## BI2 Cytochrome b mRNA maturase bI2 in Saccharomyces cerevisiae

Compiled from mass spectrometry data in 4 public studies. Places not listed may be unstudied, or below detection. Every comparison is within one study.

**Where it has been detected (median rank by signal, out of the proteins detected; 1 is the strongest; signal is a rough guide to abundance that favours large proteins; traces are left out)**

- cultured cells	#2200 of 4400 (3 studies, 730 to 3900)

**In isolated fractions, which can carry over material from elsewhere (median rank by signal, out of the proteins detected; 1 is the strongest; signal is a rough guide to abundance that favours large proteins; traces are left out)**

- cultured cells, mitochondria	#860 of 3500 (2 studies, 760 to 960)

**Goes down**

- mitochondria isolated from Saccharomyces cerevisiae YPH499 cells | 37 °C vs 23 °C in wild type | 2.9× (n=4)